**Gallus gallus HGH1 – Protein HGH1 homolog**

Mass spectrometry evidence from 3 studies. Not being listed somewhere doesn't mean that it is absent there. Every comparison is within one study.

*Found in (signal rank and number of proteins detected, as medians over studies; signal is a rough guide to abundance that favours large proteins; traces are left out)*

* DT40 cells	no. 830 of 4100 (1 study)
* brain	no. 3700 of 6300 (1 study)
* liver	no. 3500 of 5300 (1 study)

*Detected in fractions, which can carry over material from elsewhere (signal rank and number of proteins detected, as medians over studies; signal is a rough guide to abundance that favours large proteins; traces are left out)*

* DT40 cells, chromatin	no. 800 of 4200 (1 study)